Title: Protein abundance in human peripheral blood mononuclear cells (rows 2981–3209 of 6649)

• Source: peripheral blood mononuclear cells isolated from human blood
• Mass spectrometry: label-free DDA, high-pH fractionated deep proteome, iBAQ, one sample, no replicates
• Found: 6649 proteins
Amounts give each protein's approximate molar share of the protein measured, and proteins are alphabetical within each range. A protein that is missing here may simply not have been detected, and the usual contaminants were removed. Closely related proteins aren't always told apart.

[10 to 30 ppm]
• ABCD3 ATP-binding cassette sub-family D member 3 [P28288]
• ABCF2 ATP-binding cassette sub-family F member 2 [Q9UG63]
• ABCF3 ATP-binding cassette sub-family F member 3 [Q9NUQ8]
• ACTN4 [K7EJH8]
• ADPRH ADP-ribosylhydrolase ARH1 [P54922]
• AGPAT3 1-acyl-sn-glycerol-3-phosphate acyltransferase gamma [Q9NRZ7]
• AKAP13 A-kinase anchor protein 13 [Q12802]
• AKT2 RAC-beta serine/threonine-protein kinase [P31751]
• ALDH18A1 Delta-1-pyrroline-5-carboxylate synthase [P54886]
• ANK1 Ankyrin-1 [P16157]
• APAF1 Apoptotic protease-activating factor 1 [O14727]
• APIP Methylthioribulose-1-phosphate dehydratase [Q96GX9]
• APOBEC3G DNA dC->dU-editing enzyme APOBEC-3G [Q9HC16]
• ARFGAP1 ADP-ribosylation factor GTPase-activating protein 1 [Q8N6T3]
• ARHGEF18 Rho guanine nucleotide exchange factor 18 [Q6ZSZ5]
• ARL2BP ADP-ribosylation factor-like protein 2-binding protein [Q9Y2Y0]
• ARMC1 Armadillo repeat-containing protein 1 [Q9NVT9]
• ARMC8 Armadillo repeat-containing protein 8 [Q8IUR7]
• ASDURF ASNSD1 upstream open reading frame protein [L0R819]
• BAG1 BAG family molecular chaperone regulator 1 [Q99933]
• BCKDHA 2-oxoisovalerate dehydrogenase subunit alpha, mitochondrial [P12694]
• BCKDK Branched-chain alpha-ketoacid dehydrogenase kinase [O14874]
• BECN1 Beclin-1 [Q14457]
• BNIP1 Vesicle transport protein SEC20 [Q12981]
• BNIP2 BCL2/adenovirus E1B 19 kDa protein-interacting protein 2 [Q12982]
• BUD31 Protein BUD31 homolog [P41223]
• C2CD5 C2 domain-containing protein 5 [Q86YS7]
• CASP9 Caspase-9 [P55211]
• CCDC93 Coiled-coil domain-containing protein 93 [Q567U6]
• CCNY Cyclin-Y [Q8ND76]
• CERT1 Ceramide transfer protein [Q9Y5P4]
• CFB Complement factor B [P00751]
• CHKB Choline/ethanolamine kinase [Q9Y259]
• CHLSN Protein cholesin [Q9BRJ6]
• CLEC2L C-type lectin domain family 2 member L [P0C7M8]
• CNOT3 CCR4-NOT transcription complex subunit 3 [O75175]
• COL1A1 Collagen alpha-1(I) chain [P02452]
• CPSF3 Cleavage and polyadenylation specificity factor subunit 3 [Q9UKF6]
• CROCC Rootletin [Q5TZA2]
• CUL2 Cullin-2 [Q13617]
• DCP1A mRNA-decapping enzyme 1A [Q9NPI6]
• DERL1 Derlin-1 [Q9BUN8]
• DNAJC10 DnaJ homolog subfamily C member 10 [Q8IXB1]
• DNAJC19 Mitochondrial import inner membrane translocase subunit TIM14 [Q96DA6]
• DOCK10 Dedicator of cytokinesis protein 10 [Q96BY6]
• DPF2 Zinc finger protein ubi-d4 [Q92785]
• DPP9 Dipeptidyl peptidase 9 [Q86TI2]
• DYNC1LI2 Cytoplasmic dynein 1 light intermediate chain 2 [O43237]
• EHBP1L1 EH domain-binding protein 1-like protein 1 [Q8N3D4]
• EIF2A Eukaryotic translation initiation factor 2A [Q9BY44]
• EIF2B3 Translation initiation factor eIF2B subunit gamma [Q9NR50]
• ERI3 ERI1 exoribonuclease 3 [O43414]
• ETS1 Protein C-ets-1 [P14921]
• EXOC3 Exocyst complex component 3 [O60645]
• EXOSC10 Exosome complex component 10 [Q01780]
• EXOSC7 Exosome complex component RRP42 [Q15024]
• EXOSC8 Exosome complex component RRP43 [Q96B26]
• F2RL3 Proteinase-activated receptor 4 [Q96RI0]
• FNTB Protein farnesyltransferase subunit beta [P49356]
• FUNDC2 FUN14 domain-containing protein 2 [Q9BWH2]
• FYN Tyrosine-protein kinase Fyn [P06241]
• GALK2 N-acetylgalactosamine kinase [Q01415]
• GALT Galactose-1-phosphate uridylyltransferase [P07902]
• GCLC Glutamate--cysteine ligase catalytic subunit [P48506]
• GGACT Gamma-glutamylaminecyclotransferase [Q9BVM4]
• GHDC GH3 domain-containing protein [Q8N2G8]
• GLG1 Golgi apparatus protein 1 [Q92896]
• GOLGA3 Golgin subfamily A member 3 [Q08378]
• GRWD1 Glutamate-rich WD repeat-containing protein 1 [Q9BQ67]
• HACD4 Very-long-chain (3R)-3-hydroxyacyl-CoA dehydratase 4 [Q5VWC8]
• HBS1L HBS1-like protein [Q9Y450]
• HDGFL3 Hepatoma-derived growth factor-related protein 3 [Q9Y3E1]
• HECTD3 E3 ubiquitin-protein ligase HECTD3 [Q5T447]
• HERC4 Probable E3 ubiquitin-protein ligase HERC4 [Q5GLZ8]
• HIF1AN Hypoxia-inducible factor 1-alpha inhibitor [Q9NWT6]
• HMG20A High mobility group protein 20A [Q9NP66]
• HNRNPLL Heterogeneous nuclear ribonucleoprotein L-like [Q8WVV9]
• HPF1 Histone PARylation factor 1 [Q9NWY4]
• HTATIP2 Protein HTATIP2 [Q9BUP3]
• IFT27 Intraflagellar transport protein 27 homolog [Q9BW83]
• IGSF8 Immunoglobulin superfamily member 8 [Q969P0]
• IKBIP Inhibitor of nuclear factor kappa-B kinase-interacting protein [Q70UQ0]
• IL18 Interleukin-18 [Q14116]
• INPP4A Inositol polyphosphate-4-phosphatase type I A [Q96PE3]
• INPPL1 Phosphatidylinositol 3,4,5-trisphosphate 5-phosphatase 2 [O15357]
• IPO9 Importin-9 [Q96P70]
• IRF5 Interferon regulatory factor 5 [Q13568]
• IRGQ Immunity-related GTPase family Q protein [Q8WZA9]
• ITGA4 Integrin alpha-4 [P13612]
• ITPK1 Inositol-tetrakisphosphate 1-kinase [Q13572]
• ITPR1 Inositol 1,4,5-trisphosphate-gated calcium channel ITPR1 [Q14643]
• JCHAIN Immunoglobulin J chain [P01591]
• LDAH Lipid droplet-associated hydrolase [Q9H6V9]
• LEMD2 LEM domain-containing protein 2 [Q8NC56]
• LIG3 DNA ligase 3 [P49916]
• LRCH3 DISP complex protein LRCH3 [Q96II8]
• LRPAP1 Alpha-2-macroglobulin receptor-associated protein [P30533]
• MADD MAP kinase-activating death domain protein [Q8WXG6]
• MAP2K6 Dual specificity mitogen-activated protein kinase kinase 6 [P52564]
• MAPK13 Mitogen-activated protein kinase 13 [O15264]
• MARK2 Serine/threonine-protein kinase MARK2 [Q7KZI7]
• MCM4 DNA replication licensing factor MCM4 [P33991]
• MCM5 DNA replication licensing factor MCM5 [P33992]
• METTL3 N(6)-adenosine-methyltransferase catalytic subunit METTL3 [Q86U44]
• MFAP1 Microfibrillar-associated protein 1 [P55081]
• MFN2 Mitofusin-2 [O95140]
• MGAT1 Alpha-1,3-mannosyl-glycoprotein 2-beta-N-acetylglucosaminyltransferase [P26572]
• MIF4GD MIF4G domain-containing protein [A9UHW6]
• MMS19 MMS19 nucleotide excision repair protein homolog [Q96T76]
• MRPL16 Large ribosomal subunit protein uL16m [Q9NX20]
• MRPL24 Large ribosomal subunit protein uL24m [Q96A35]
• MRPL37 Large ribosomal subunit protein mL37 [Q9BZE1]
• MRPL38 Large ribosomal subunit protein mL38 [Q96DV4]
• MRPS16 Small ribosomal subunit protein bS16m [Q9Y3D3]
• MRPS27 Small ribosomal subunit protein mS27 [Q92552]
• MRPS33 Small ribosomal subunit protein mS33 [Q9Y291]
• MRTO4 mRNA turnover protein 4 homolog [Q9UKD2]
• MT-ND4 NADH-ubiquinone oxidoreductase chain 4 [P03905]
• MTHFS 5-formyltetrahydrofolate cyclo-ligase [P49914]
• MTM1 Myotubularin [Q13496]
• MTMR14 Phosphatidylinositol-3,5-bisphosphate 3-phosphatase MTMR14 [Q8NCE2]
• MYO5A Unconventional myosin-Va [Q9Y4I1]
• NCLN BOS complex subunit NCLN [Q969V3]
• NFKBIA NF-kappa-B inhibitor alpha [P25963]
• NFYC Nuclear transcription factor Y subunit gamma [Q13952]
• NIBAN2 Protein Niban 2 [Q96TA1]
• NSA2 Ribosome biogenesis protein NSA2 homolog [O95478]
• NUDCD3 NudC domain-containing protein 3 [Q8IVD9]
• NUP155 Nuclear pore complex protein Nup155 [O75694]
• NUP54 Nucleoporin p54 [Q7Z3B4]
• OTULIN Ubiquitin thioesterase otulin [Q96BN8]
• OXR1 Oxidation resistance protein 1 [Q8N573]
• PADI2 Protein-arginine deiminase type-2 [Q9Y2J8]
• PAG1 Phosphoprotein associated with glycosphingolipid-enriched microdomains 1 [Q9NWQ8]
• PARN Poly(A)-specific ribonuclease PARN [O95453]
• PCCA Propionyl-CoA carboxylase alpha chain, mitochondrial [P05165]
• PCCB Propionyl-CoA carboxylase beta chain, mitochondrial [P05166]
• PELO Protein pelota homolog [Q9BRX2]
• PGGT1B Geranylgeranyl transferase type-1 subunit beta [P53609]
• PGM2L1 Glucose 1,6-bisphosphate synthase [Q6PCE3]
• PIP4P2 Type 2 phosphatidylinositol 4,5-bisphosphate 4-phosphatase [Q8N4L2]
• PKHD1L1 Fibrocystin-L [Q86WI1]
• PLCB3 1-phosphatidylinositol 4,5-bisphosphate phosphodiesterase beta-3 [Q01970]
• PLRG1 Pleiotropic regulator 1 [O43660]
• PNKP Bifunctional polynucleotide phosphatase/kinase [Q96T60]
• POFUT1 GDP-fucose protein O-fucosyltransferase 1 [Q9H488]
• POLR1C DNA-directed RNA polymerases I and III subunit RPAC1 [O15160]
• POLR2G DNA-directed RNA polymerase II subunit RPB7 [P62487]
• PPHLN1 Periphilin-1 [Q8NEY8]
• PPIG Peptidyl-prolyl cis-trans isomerase G [Q13427]
• PPIL4 Peptidyl-prolyl cis-trans isomerase-like 4 [Q8WUA2]
• PPP4R3A Serine/threonine-protein phosphatase 4 regulatory subunit 3A [Q6IN85]
• PRKCQ Protein kinase C theta type [Q04759]
• PROSER2 Proline and serine-rich protein 2 [Q86WR7]
• PTCD3 Small ribosomal subunit protein mS39 [Q96EY7]
• PTGES2 Prostaglandin E synthase 2 [Q9H7Z7]
• PVALB Parvalbumin alpha [P20472]
• QRICH1 Transcriptional regulator QRICH1 [Q2TAL8]
• RAB30 Ras-related protein Rab-30 [Q15771]
• RAB3GAP2 Rab3 GTPase-activating protein non-catalytic subunit [Q9H2M9]
• RAB44 Ras-related protein Rab-44 [Q7Z6P3]
• RAB4A Ras-related protein Rab-4A [P20338]
• RABEP2 Rab GTPase-binding effector protein 2 [Q9H5N1]
• RABGEF1 Rab5 GDP/GTP exchange factor [Q9UJ41]
• RABGGTA Geranylgeranyl transferase type-2 subunit alpha [Q92696]
• RANBP2 E3 SUMO-protein ligase RanBP2 [P49792]
• REPS1 RalBP1-associated Eps domain-containing protein 1 [Q96D71]
• RFC4 Replication factor C subunit 4 [P35249]
• RMDN1 Regulator of microtubule dynamics protein 1 [Q96DB5]
• RMDN3 Regulator of microtubule dynamics protein 3 [Q96TC7]
• RNASEL 2-5A-dependent ribonuclease [Q05823]
• RPAP3 RNA polymerase II-associated protein 3 [Q9H6T3]
• RRAGC Ras-related GTP-binding protein C [Q9HB90]
• RTF1 RNA polymerase-associated protein RTF1 homolog [Q92541]
• RTF2 Replication termination factor 2 [Q9BY42]
• RUNX1 Runt-related transcription factor 1 [Q01196]
• SAA4 Serum amyloid A-4 protein [P35542]
• SCAF4 SR-related and CTD-associated factor 4 [O95104]
• SEC23B Protein transport protein Sec23B [Q15437]
• SEC24B Protein transport protein Sec24B [O95487]
• SELENOP Selenoprotein P [P49908]
• SHMT1 Serine hydroxymethyltransferase, cytosolic [P34896]
• SIKE1 Suppressor of IKBKE 1 [Q9BRV8]
• SKIC2 Superkiller complex protein 2 [Q15477]
• SLC16A7 Monocarboxylate transporter 2 [O60669]
• SMDT1 Essential MCU regulator, mitochondrial [Q9H4I9]
• SMYD5 Protein-lysine N-trimethyltransferase SMYD5 [Q6GMV2]
• SNF8 Vacuolar-sorting protein SNF8 [Q96H20]
• SON Protein SON [P18583]
• SP1 Transcription factor Sp1 [P08047]
• SPI1 Transcription factor PU.1 [P17947]
• SQSTM1 Sequestosome-1 [Q13501]
• SREK1 Splicing regulatory glutamine/lysine-rich protein 1 [Q8WXA9]
• SRRM2 Serine/arginine repetitive matrix protein 2 [Q9UQ35]
• STEAP3 Metalloreductase STEAP3 [Q658P3]
• STON2 Stonin-2 [Q8WXE9]
• STX18 Syntaxin-18 [Q9P2W9]
• SUPT6H Transcription elongation factor SPT6 [Q7KZ85]
• TBK1 Serine/threonine-protein kinase TBK1 [Q9UHD2]
• TC2N Tandem C2 domains nuclear protein [Q8N9U0]
• TDRP Testis development-related protein [Q86YL5]
• TERF2 Telomeric repeat-binding factor 2 [Q15554]
• THOP1 Thimet oligopeptidase [P52888]
• TMBIM1 Protein lifeguard 3 [Q969X1]
• TMEM165 Putative divalent cation/proton antiporter TMEM165 [Q9HC07]
• TMPPE Transmembrane protein with metallophosphoesterase domain [Q6ZT21]
• TNFAIP2 Tumor necrosis factor alpha-induced protein 2 [Q03169]
• TPST2 Protein-tyrosine sulfotransferase 2 [O60704]
• TRAT1 T-cell receptor-associated transmembrane adapter 1 [Q6PIZ9]
• TRMT10C tRNA methyltransferase 10 homolog C [Q7L0Y3]
• TSC22D3 TSC22 domain family protein 3 [Q99576]
• TSFM Elongation factor Ts, mitochondrial [P43897]
• TXLNA Alpha-taxilin [P40222]
• TXNDC9 Thioredoxin domain-containing protein 9 [O14530]
• UBQLN4 Ubiquilin-4 [Q9NRR5]
• UBXN7 UBX domain-containing protein 7 [O94888]
• UNC93B1 Protein unc-93 homolog B1 [Q9H1C4]
• UPF3B Regulator of nonsense transcripts 3B [Q9BZI7]
• USP10 Ubiquitin carboxyl-terminal hydrolase 10 [Q14694]
• USP24 Ubiquitin carboxyl-terminal hydrolase 24 [Q9UPU5]
• VEZF1 Vascular endothelial zinc finger 1 [Q14119]
• VMA22 Vacuolar ATPase assembly protein VMA22 [Q96NT0]
• VPS36 Vacuolar protein-sorting-associated protein 36 [Q86VN1]
• WDR77 Methylosome protein WDR77 [Q9BQA1]
• WDR82 WD repeat-containing protein 82 [Q6UXN9]
• YARS2 Tyrosine--tRNA ligase, mitochondrial [Q9Y2Z4]
• ZC3H15 Zinc finger CCCH domain-containing protein 15 [Q8WU90]
• ZC3H18 Zinc finger CCCH domain-containing protein 18 [Q86VM9]
• ZZEF1 Zinc finger ZZ-type and EF-hand domain-containing protein 1 [O43149]